# Caenorhabditis elegans THO Complex (Transcription factor/nuclear export) subunit (thoc-2) [Q18033]

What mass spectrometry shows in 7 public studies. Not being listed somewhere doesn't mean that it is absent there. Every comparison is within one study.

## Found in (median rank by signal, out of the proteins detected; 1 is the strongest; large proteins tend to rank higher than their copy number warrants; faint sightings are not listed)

- gonad: rank 1600 of 2700 (1 study)
- young adult: rank 2500 of 5200 (2 studies, 2100 to 2800)
- whole animal: rank 2700 of 5200 (2 studies, 2600 to 2900)

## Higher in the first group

- insoluble protein aggregates from Caenorhabditis elegans; day 6 vs day 0, wild type: 1.6-fold (n=3)
- whole adult C. elegans worms; day 15 vs day 1 of adulthood, wild type: 2.1-fold (n=4)